MAN1C1 alpha-1,2-Mannosidase, Sus scrofa [I3L826]

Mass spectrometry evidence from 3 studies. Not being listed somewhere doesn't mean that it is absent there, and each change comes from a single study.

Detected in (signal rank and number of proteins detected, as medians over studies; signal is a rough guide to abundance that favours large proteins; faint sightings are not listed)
• liver | rank 3900 of 5600 (1 study)
• lung | rank 4100 of 6100 (1 study)
• anterior pituitary cells | rank 4400 of 6400 (1 study)